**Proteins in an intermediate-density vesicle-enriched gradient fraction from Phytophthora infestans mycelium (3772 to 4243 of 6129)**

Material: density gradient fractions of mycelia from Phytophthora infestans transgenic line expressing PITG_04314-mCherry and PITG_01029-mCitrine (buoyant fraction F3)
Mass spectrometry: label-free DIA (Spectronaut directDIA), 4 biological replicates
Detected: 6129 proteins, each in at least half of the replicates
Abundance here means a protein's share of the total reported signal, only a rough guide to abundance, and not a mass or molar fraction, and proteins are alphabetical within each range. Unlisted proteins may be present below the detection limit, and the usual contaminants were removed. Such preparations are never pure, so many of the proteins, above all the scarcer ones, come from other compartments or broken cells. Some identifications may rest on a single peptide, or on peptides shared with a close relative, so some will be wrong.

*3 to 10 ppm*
PITG_00032 (exonuclease, putative)
PITG_00082 (monovalent Cation:Proton Antiporter-2 (CPA2) family)
PITG_00090 (vacuolar sorting protein SNF8)
PITG_00109 (DEAD/DEAH box RNA helicase, putative)
PITG_00238 (protein-L-isoaspartate(D-aspartate) O-methyltransferase, putative)
PITG_00252 (conserved hypothetical protein)
PITG_00256 (conserved hypothetical protein)
PITG_00300 (3-oxoacyl-)
PITG_00334 (conserved hypothetical protein)
PITG_00369 (conserved hypothetical protein)
PITG_00403 (conserved hypothetical protein)
PITG_00411 (adaptin-like protein)
PITG_00444 (conserved hypothetical protein)
PITG_00587 (hypothetical protein)
PITG_00636 (urease, putative)
PITG_00647 (conserved hypothetical protein)
PITG_00648 (periodic tryptophan protein, putative)
PITG_00676 (transcription factor)
PITG_00708 (thioredoxin, putative)
PITG_00712 (isoamyl acetate-hydrolyzing esterase, putative)
PITG_00733 (aspartyl protease family A22B, putative)
PITG_00754 (gamma-glutamyltranspeptidase, putative)
PITG_00849 (hypothetical protein)
PITG_00854 (conserved hypothetical protein)
PITG_00878 (2OG-Fe(II) oxygenase superfamily protein)
PITG_00939 (conserved hypothetical protein)
PITG_00945 (conserved hypothetical protein)
PITG_00952 (conserved hypothetical protein)
PITG_00972 (mannitol dehydrogenase, putative)
PITG_01003 (conserved hypothetical protein)
PITG_01044 (DNA repair protein RAD50, putative)
PITG_01073 (conserved hypothetical protein)
PITG_01097 (conserved hypothetical protein)
PITG_01203 (mitogen-activated protein kinase, putative)
PITG_01265 (conserved hypothetical protein)
PITG_01267 (glycoside hydrolase, putative)
PITG_01292 (conserved hypothetical protein)
PITG_01324 (conserved hypothetical protein)
PITG_01361 (conserved hypothetical protein)
PITG_01382 (ubiquitin family protein, putative)
PITG_01405 (conserved hypothetical protein)
PITG_01438 (conserved hypothetical protein)
PITG_01444 (Argonaute5 (AGO5))
PITG_01446 (conserved hypothetical protein)
PITG_01451 (GPI ethanolamine phosphate transferase, putative)
PITG_01499 (charged multivesicular body protein 5, putative)
PITG_01516 (conserved hypothetical protein)
PITG_01523 (Zinc (Zn2)-Iron (Fe2) Permease (ZIP) Family)
PITG_01527 (conserved hypothetical protein)
PITG_01577 (conserved hypothetical protein)
PITG_01581 (mitotic spindle checkpoint component mad2)
PITG_01602 (conserved hypothetical protein)
PITG_01649 (AP-2 complex subunit sigma)
PITG_01652 (conserved hypothetical protein)
PITG_01678 (conserved hypothetical protein)
PITG_01681 (conserved hypothetical protein)
PITG_01714 (conserved hypothetical protein)
PITG_01740 (conserved hypothetical protein)
PITG_01745 (NEDD4-like ubiquitin ligase, putative)
PITG_01750 (RNA polymerase II-associated protein, putative)
PITG_01790 (conserved hypothetical protein)
PITG_01800 (conserved hypothetical protein)
PITG_01814 (conserved hypothetical protein)
PITG_01822 (SNARE associated Golgi protein, putative)
PITG_01860 (transmembrane protein, putative)
PITG_01864 (conserved hypothetical protein)
PITG_01873 (conserved hypothetical protein)
PITG_01896 (conserved hypothetical protein)
PITG_01929 (conserved hypothetical protein)
PITG_01949 (glycosyl hydrolase, putative)
PITG_01973 (conserved hypothetical protein)
PITG_01975 (DNA repair protein, putative)
PITG_02021 (dysferlin-like protein)
PITG_02035 (conserved hypothetical protein)
PITG_02037 (conserved hypothetical protein)
PITG_02058 (conserved hypothetical protein)
PITG_02221 (thymidylate kinase)
PITG_02291 (conserved hypothetical protein)
PITG_02292 (protein phosphatase, putative)
PITG_02294 (conserved hypothetical protein)
PITG_02430 (conserved hypothetical protein)
PITG_02431 (diphthamide biosynthesis protein, putative)
PITG_02448 (conserved hypothetical protein)
PITG_02457 (protein kinase)
PITG_02478 (DEAD/DEAH box RNA helicase, putative)
PITG_02531 (conserved hypothetical protein)
PITG_02547 (transcription initiation factor TFIID subunit 1, putative)
PITG_02566 (condensin-2 complex subunit G2, putative)
PITG_02718 (conserved hypothetical protein)
PITG_02780 (conserved hypothetical protein)
PITG_02790 (conserved hypothetical protein)
PITG_02842 (CDP-alcohol phosphatidyltransferase, putative)
PITG_02850 (conserved hypothetical protein)
PITG_02945 (conserved hypothetical protein)
PITG_03006 (protein kinase)
PITG_03054 (conserved hypothetical protein)
PITG_03102 (septum-promoting GTP-binding protein 1)
PITG_03118 (mRNA decapping enzyme)
PITG_03225 (conserved hypothetical protein)
PITG_03267 (conserved hypothetical protein)
PITG_03298 (conserved hypothetical protein)
PITG_03322 (prolyl-tRNA synthetase, putative)
PITG_03330 (conserved hypothetical protein)
PITG_03345 (peptidyl-prolyl cis-trans isomerase E, putative)
PITG_03355 (conserved hypothetical protein)
PITG_03380 (conserved hypothetical protein)
PITG_03385 (conserved hypothetical protein)
PITG_03398 (histidyl-tRNA synthetase, putative)
PITG_03400 (crinkler (CRN) family protein, putative)
PITG_03453 (phosphatidyl inositol kinase (PIK-G1))
PITG_03471 (conserved hypothetical protein)
PITG_03474 (conserved hypothetical protein)
PITG_03523 (general transcription factor IIH subunit, putative)
PITG_03540 (Major Facilitator Superfamily (MFS))
PITG_03561 (COP9 signalosome complex subunit 5, putative)
PITG_03601 (inosine triphosphate pyrophosphatase)
PITG_03604 (conserved hypothetical protein)
PITG_03606 (conserved oligomeric Golgi complex subunit, putative)
PITG_03617 (protein kinase)
PITG_03656 (inosine-5'-monophosphate dehydrogenase, putative)
PITG_03672 (RIO kinase)
PITG_03695 (hypothetical protein)
PITG_03736 (conserved hypothetical protein)
PITG_03775 (protein kinase, putative)
PITG_03788 (conserved hypothetical protein)
PITG_03792 (2,3-bisphosphoglycerate-independent phosphoglycerate mutase, putative)
PITG_03795 (conserved hypothetical protein)
PITG_03822 (conserved hypothetical protein)
PITG_03842 (conserved hypothetical protein)
PITG_03846 (conserved hypothetical protein)
PITG_03879 (conserved hypothetical protein)
PITG_03911 (thioredoxin-like protein)
PITG_04000 (angio-associated migratory cell protein)
PITG_04090 (avrblb2 family secreted RxLR effector peptide protein, putative)
PITG_04115 (conserved hypothetical protein)
PITG_04122 (conserved hypothetical protein)
PITG_04149 (ATP-binding Cassette (ABC) Superfamily)
PITG_04229 (conserved hypothetical protein)
PITG_04479 (conserved hypothetical protein)
PITG_04534 (vacuolar protein sorting-associated protein 28)
PITG_04535 (nuclear LIM factor interactor-interacting protein hyphal form, putative)
PITG_04624 (conserved hypothetical protein)
PITG_04628 (conserved hypothetical protein)
PITG_04644 (mRNA cap guanine-N7 methyltransferase, putative)
PITG_04708 (bifunctional folD protein)
PITG_04715 (pantothenate kinase, putative)
PITG_04718 (protein pelota)
PITG_04729 (conserved hypothetical protein)
PITG_04774 (conserved hypothetical protein)
PITG_04781 (conserved hypothetical protein)
PITG_04837 (NADPH:adrenodoxin oxidoreductase, putative)
PITG_04885 (conserved hypothetical protein)
PITG_04905 (conserved hypothetical protein)
PITG_04918 (alanyl-tRNA synthetase, putative)
PITG_04931 (conserved hypothetical protein)
PITG_05217 (ATP-binding Cassette (ABC) Superfamily)
PITG_05295 (conserved hypothetical protein)
PITG_05317 (transcriptional adapter 2-alpha, putative)
PITG_05339 (elicitor-like transglutaminase M81-like protein)
PITG_05423 (DNA-dependent protein kinase catalytic subunit, putative)
PITG_05448 (conserved hypothetical protein)
PITG_05467 (conserved hypothetical protein)
PITG_05476 (flavin-binding monooxygenase-like protein)
PITG_05520 (glutamine-dependent NAD(+) synthetase, putative)
PITG_05541 (dolichyl pyrophosphate Man9GlcNAc2 alpha-1,3-glucosyltransferase, putative)
PITG_05557 (Drug/Metabolite Transporter (DMT) Superfamily)
PITG_05594 (O-sialoglycoprotein endopeptidase, putative)
PITG_05764 (conserved hypothetical protein)
PITG_05846 (secreted RxLR effector peptide protein, putative)
PITG_05889 (conserved hypothetical protein)
PITG_06002 (mismatch repair endonuclease pms1, putative)
PITG_06150 (conserved hypothetical protein)
PITG_06222 (lysyl-tRNA synthetase)
PITG_06342 (conserved hypothetical protein)
PITG_06351 (U2 snRNP component IST3)
PITG_06360 (conserved hypothetical protein)
PITG_06409 (conserved hypothetical protein)
PITG_06453 (conserved hypothetical protein)
PITG_06558 (conserved hypothetical protein)
PITG_06616 (conserved hypothetical protein)
PITG_06651 (adiponectin receptor protein, putative)
PITG_06700 (cell division cycle protein 48)
PITG_06706 (conserved hypothetical protein)
PITG_06735 (conserved hypothetical protein)
PITG_06873 (aspartyl-tRNA synthetase, putative)
PITG_06945 (conserved hypothetical protein)
PITG_06966 (conserved hypothetical protein)
PITG_06969 (oxidoreductase, putative)
PITG_06979 (aspartate carbamoyltransferase)
PITG_07021 (conserved hypothetical protein)
PITG_07068 (conserved hypothetical protein)
PITG_07102 (conserved hypothetical protein)
PITG_07134 (ATP-binding Cassette (ABC) Superfamily)
PITG_07136 (serine protease family S33, putative)
PITG_07139 (conserved hypothetical protein)
PITG_07140 (conserved hypothetical protein)
PITG_07141 (methionyl-tRNA synthetase, putative)
PITG_07145 (malonyl-CoA decarboxylase (MCD), putative)
PITG_07174 (ribonuclease P protein subunit p30, putative)
PITG_07318 (GTPase, putative)
PITG_07381 (conserved hypothetical protein)
PITG_07552 (N(6)-adenine-specific DNA methyltransferase, putative)
PITG_07582 (conserved hypothetical protein)
PITG_07645 (UDP-galactose translocator, putative)
PITG_07657 (conserved hypothetical protein)
PITG_07663 (major Facilitator Superfamily (MFS))
PITG_07703 (conserved hypothetical protein)
PITG_07727 (conserved hypothetical protein)
PITG_07731 (protein kinase, putative)
PITG_07765 (conserved hypothetical protein)
PITG_07924 (Drug/Metabolite Transporter (DMT) Superfamily)
PITG_08087 (RNA polymerase II-associated protein 1, putative)
PITG_08135 (D-aspartate oxidase, putative)
PITG_08205 (methionyl-tRNA formyltransferase, putative)
PITG_08207 (conserved hypothetical protein)
PITG_08211 (U2-associated splicing factor, putative)
PITG_08324 (conserved hypothetical protein)
PITG_08351 (conserved hypothetical protein)
PITG_08438 (serine/arginine repetitive matrix protein, putative)
PITG_08455 (conserved hypothetical protein)
PITG_08481 (regulator of chromosome condensation (RCC1)-like protein)
PITG_08530 (conserved hypothetical protein)
PITG_08671 (conserved hypothetical protein)
PITG_08675 (conserved hypothetical protein)
PITG_08730 (Voltage-gated Ion Channel (VIC) Superfamily)
PITG_08741 (conserved hypothetical protein)
PITG_08876 (conserved hypothetical protein)
PITG_09034 (conserved hypothetical protein)
PITG_09194 (aquaporin, putative)
PITG_09211 (conserved hypothetical protein)
PITG_09261 (Equilibrative Nucleoside Transporter (ENT) Family)
PITG_09281 (conserved hypothetical protein)
PITG_09307 (conserved hypothetical protein)
PITG_09375 (cGMP-dependent protein kinase, putative)
PITG_09435 (conserved hypothetical protein)
PITG_09523 (Rab32/38 family GTPase, putative)
PITG_09524 (conserved hypothetical protein)
PITG_09815 (anthranilate synthase component 2, putative)
PITG_09829 (conserved hypothetical protein)
PITG_09891 (conserved hypothetical protein)
PITG_09987 (tRNA pseudouridine synthase, putative)
PITG_10023 (chromodomain protein, putative)
PITG_10062 (protein kinase, putative)
PITG_10120 (conserved hypothetical protein)
PITG_10196 (conserved hypothetical protein)
PITG_10383 (conserved hypothetical protein)
PITG_10396 (secreted RxLR effector peptide protein, putative)
PITG_10418 (conserved hypothetical protein)
PITG_10440 (conserved hypothetical protein)
PITG_10519 (pantoate beta-alanine ligase, putative)
PITG_10593 (conserved hypothetical protein)
PITG_10659 (conserved hypothetical protein)
PITG_10675 (protein kinase, putative)
PITG_10804 (ATP-binding Cassette (ABC) Superfamily)
PITG_10806 (conserved hypothetical protein)
PITG_10859 (kinesin-like protein)
PITG_10885 (conserved hypothetical protein)
PITG_10890 (proton myo-inositol cotransporter, putative)
PITG_10893 (proton myo-inositol cotransporter, putative)
PITG_11090 (conserved hypothetical protein)
PITG_11142 (protein farnesyltransferase/geranylgeranyltransferase, putative)
PITG_11155 (conserved hypothetical protein)
PITG_11202 (conserved hypothetical protein)
PITG_11252 (heat shock protein 70)
PITG_11272 (histone demethylase, putative)
PITG_11323 (conserved hypothetical protein)
PITG_11369 (conserved hypothetical protein)
PITG_11406 (conserved hypothetical protein)
PITG_11417 (U4/U6.U5 small nuclear ribonucleoprotein 27 kDa protein, putative)
PITG_11727 (conserved hypothetical protein)
PITG_11728 (eukaryotic translation initiation factor 2-alpha kinase, putative)
PITG_11907 (diphthine synthase)
PITG_11943 (conserved hypothetical protein)
PITG_11982 (conserved hypothetical protein)
PITG_11998 (chromatin modification-related protein EAF3, putative)
PITG_12074 (Crinkler (CRN) family protein)
PITG_12118 (conserved hypothetical protein)
PITG_12144 (serine protease family S33, putative)
PITG_12192 (conserved hypothetical protein)
PITG_12224 (conserved hypothetical protein)
PITG_12231 (phosphatidic acid phosphatase)
PITG_12274 (conserved hypothetical protein)
PITG_12275 (conserved hypothetical protein)
PITG_12277 (conserved hypothetical protein)
PITG_12285 (polypyrimidine tract-binding protein, putative)
PITG_12308 (conserved hypothetical protein)
PITG_12316 (conserved hypothetical protein)
PITG_12454 (GTP-binding protein, putative)
PITG_12462 (aconitate hydratase, putative)
PITG_12518 (conserved hypothetical protein)
PITG_12541 (conserved hypothetical protein)
PITG_12580 (conserved hypothetical protein)
PITG_12661 (conserved hypothetical protein)
PITG_12667 (conserved hypothetical protein)
PITG_12699 (serine/threonine protein kinase)
PITG_12798 (short chain dehydrogenase, putative)
PITG_12808 (Amino Acid/Auxin Permease (AAAP) Family)
PITG_12873 (conserved hypothetical protein)
PITG_12878 (hypothetical protein)
PITG_13020 (inorganic phosphate transporter, putative)
PITG_13029 (conserved hypothetical protein)
PITG_13039 (conserved hypothetical protein)
PITG_13044 (secreted RxLR effector peptide protein, putative)
PITG_13068 (conserved hypothetical protein)
PITG_13079 (peptidylprolyl isomerase domain and WD repeat-containing protein 1)
PITG_13134 (conserved hypothetical protein)
PITG_13225 (conserved hypothetical protein)
PITG_13320 (conserved hypothetical protein)
PITG_13376 (conserved hypothetical protein)
PITG_13413 (conserved hypothetical protein)
PITG_13435 (conserved hypothetical protein)
PITG_13441 (phosphatidylinositol kinase (PIK-F))
PITG_13665 (conserved hypothetical protein)
PITG_13679 (conserved hypothetical protein)
PITG_13763 (flavodoxin-like protein)
PITG_13765 (conserved hypothetical protein)
PITG_13773 (conserved hypothetical protein)
PITG_13790 (ATP-dependent helicase, putative)
PITG_13841 (conserved hypothetical protein)
PITG_14151 (conserved hypothetical protein)
PITG_14170 (galactokinase, putative)
PITG_14198 (pre-mRNA-splicing factor 38B, putative)
PITG_14269 (transmembrane protein, putative)
PITG_14365 (conserved hypothetical protein)
PITG_14416 (conserved hypothetical protein)
PITG_14439 (conserved hypothetical protein)
PITG_14483 (conserved hypothetical protein)
PITG_14561 (Chloride Channel (ClC) Family)
PITG_14578 (phosducin-like protein)
PITG_14699 (phosphatidylserine synthase, putative)
PITG_14701 (conserved hypothetical protein)
PITG_14911 (mitochondrial folate transporter/carrier, putative)
PITG_14922 (conserved hypothetical protein)
PITG_14943 (conserved hypothetical protein)
PITG_14945 (conserved hypothetical protein)
PITG_14975 (acetoacetyl-coenzyme A synthetase)
PITG_14981 (conserved hypothetical protein)
PITG_15015 (GPI ethanolamine phosphate transferase, putative)
PITG_15046 (conserved hypothetical protein)
PITG_15072 (serine protease family S33, putative)
PITG_15089 (ribosomal protein S6 kinase, putative)
PITG_15139 (phospholipid-transporting ATPase, putative)
PITG_15252 (conserved hypothetical protein)
PITG_15310 (actin-like protein)
PITG_15406 (Amino Acid/Auxin Permease (AAAP) Family)
PITG_15443 (conserved hypothetical protein)
PITG_15486 (general transcription factor IIH subunit, putative)
PITG_15503 (conserved hypothetical protein)
PITG_15630 (conserved hypothetical protein)
PITG_15672 (conserved hypothetical protein)
PITG_15889 (serine protease family S54, putative)
PITG_15927 (conserved hypothetical protein)
PITG_15954 (SNARE associated Golgi protein, putative)
PITG_16004 (conserved hypothetical protein)
PITG_16006 (conserved hypothetical protein)
PITG_16020 (conserved hypothetical protein)
PITG_16065 (conserved hypothetical protein)
PITG_16098 (D-isomer specific 2-hydroxyacid dehydrogenase, putative)
PITG_16114 (myb-like DNA-binding protein, putative)
PITG_16127 (conserved hypothetical protein)
PITG_16137 (conserved hypothetical protein)
PITG_16138 (exosome complex exonuclease RRP42-like protein)
PITG_16162 (Amino Acid/Auxin Permease (AAAP) Family)
PITG_16326 (calcineurin-like phosphoesterase)
PITG_16352 (conserved hypothetical protein)
PITG_16386 (BolA-like protein)
PITG_16555 (GTP-binding protein, putative)
PITG_16584 (Crinkler (CRN) family protein)
PITG_16591 (Crinkler (CRN) family protein)
PITG_16658 (DNA-directed RNA polymerases I and III 40 kDa polypeptide)
PITG_16691 (DNA polymerase alpha/epsilon subunit B, putative)
PITG_16735 (conserved hypothetical protein)
PITG_16818 (conserved hypothetical protein)
PITG_16904 (protein kinase, putative)
PITG_16917 (conserved hypothetical protein)
PITG_16922 (conserved hypothetical protein)
PITG_16925 (hypothetical protein)
PITG_16967 (cleavage induced hypothetical protein)
PITG_16981 (thrombospondin-like protein)
PITG_17087 (conserved hypothetical protein)
PITG_17092 (protein arginine N-methyltransferase 1)
PITG_17161 (conserved hypothetical protein)
PITG_17172 (2-dehydro-3-deoxyphosphooctonate aldolase)
PITG_17242 (conserved hypothetical protein)
PITG_17280 (conserved hypothetical protein)
PITG_17334 (conserved hypothetical protein)
PITG_17363 (conserved hypothetical protein)
PITG_17365 (U3 small nucleolar RNA-associated protein, putative)
PITG_17367 (conserved hypothetical protein)
PITG_17378 (5'-nucleotidase domain-containing protein, putative)
PITG_17524 (crinkler (CRN) family protein, putative)
PITG_17664 (conserved hypothetical protein)
PITG_17690 (conserved hypothetical protein)
PITG_17781 (conserved hypothetical protein)
PITG_17882 (regulator of chromosome condensation (RCC1)-like protein)
PITG_17883 (condensin complex subunit 3, putative)
PITG_17897 (protein kinase, putative)
PITG_17959 (conserved hypothetical protein)
PITG_17979 (CorA Metal Ion Transporter (MIT) Family)
PITG_18000 (conserved hypothetical protein)
PITG_18018 (ribosome-recycling factor, putative)
PITG_18046 (conserved hypothetical protein)
PITG_18056 (conserved hypothetical protein)
PITG_18080 (phosphoglycerate mutase)
PITG_18174 (cleavage induced hypothetical protein)
PITG_18236 (conserved hypothetical protein)
PITG_18288 (endoribonuclease L-PSP, putative)
PITG_18304 (conserved hypothetical protein)
PITG_18334 (alcohol dehydrogenase, putative)
PITG_18359 (ubiquitin-specific protease, putative)
PITG_18377 (adenylate kinase, putative)
PITG_18432 (pre-mRNA cleavage complex II protein Clp1, putative)
PITG_18518 (translation initiation factor eIF-2B subunit alpha, putative)
PITG_18519 (conserved hypothetical protein)
PITG_18579 (kinesin-like protein)
PITG_18602 (conserved hypothetical protein)
PITG_18624 (kinesin-like protein)
PITG_18656 (conserved hypothetical protein)
PITG_18696 (replication factor C subunit, putative)
PITG_18712 (conserved hypothetical protein)
PITG_18787 (conserved hypothetical protein)
PITG_18833 (Crinkler (CRN) family protein)
PITG_18860 (conserved hypothetical protein)
PITG_18922 (conserved hypothetical protein)
PITG_18923 (putative GPI-anchored serine-rich hypothetical protein)
PITG_19119 (conserved hypothetical protein)
PITG_19123 (conserved hypothetical protein)
PITG_19160 (conserved hypothetical protein)
PITG_19235 (serine/threonine protein kinase)
PITG_19410 (conserved hypothetical protein)
PITG_19450 (cell division protein kinase 2)
PITG_19470 (conserved hypothetical protein)
PITG_19474 (cobalamin adenosyltransferase, putative)
PITG_19533 (cleavage and polyadenylation specificity factor subunit, putative)
PITG_19676 (conserved hypothetical protein)
PITG_19817 (conserved hypothetical protein)
PITG_19842 (conserved hypothetical protein)
PITG_19849 (protein kinase)
PITG_19961 (glyceraldehyde-3-phosphate dehydrogenase)
PITG_19966 (carbohydrate-binding protein, putative)
PITG_19969 (conserved hypothetical protein)
PITG_20017 (diacylglycerol O-acyltransferase, putative)
PITG_20197 (histone acetyltransferase, putative)
PITG_20205 (integrator complex subunit 3, putative)
PITG_20377 (tRNA pseudouridine synthase)
PITG_20528 (conserved hypothetical protein)
PITG_20611 (nucleoporin-like protein)
PITG_20631 (conserved hypothetical protein)
PITG_20675 (conserved hypothetical protein)
PITG_20688 (mRNA turnover protein 4)
PITG_20715 (deoxyribodipyrimidine photolyase, putative)
PITG_21011 (14 kDa zinc-binding protein)
PITG_21028 (mannosyl-oligosaccharide glucosidase, putative)
PITG_21172 (protein phosphatase 1E, putative)
PITG_21257 (conserved hypothetical protein)
PITG_21394 (cobalamin synthesis protein, putative)
PITG_21396 (conserved hypothetical protein)
PITG_21504 (cyclin-dependent kinase, putative)
PITG_21579 (adenylate kinase, putative)
PITG_21600 (conserved hypothetical protein)
PITG_22021 (HECT E3 ubiquitin ligase, putative)
PITG_22319 (UDP-glucose 4-epimerase, putative)
PITG_22358 (conserved hypothetical protein)
PITG_22716 (M96 mating-specific protein family)
PITG_22763 (conserved oligomeric Golgi complex subunit, putative)
PITG_22828 (secreted RxLR effector peptide protein, putative)
PITG_22922 (secreted RxLR effector peptide protein, putative)
PITG_23075 (NPP1-like protein)
PITG_23076 (NPP1-like protein)
PITG_23113 (GPN-loop GTPase 1)
PITG_23142 (peptidylprolyl isomerase)
PITG_23175 (Crinkler (CRN) family protein)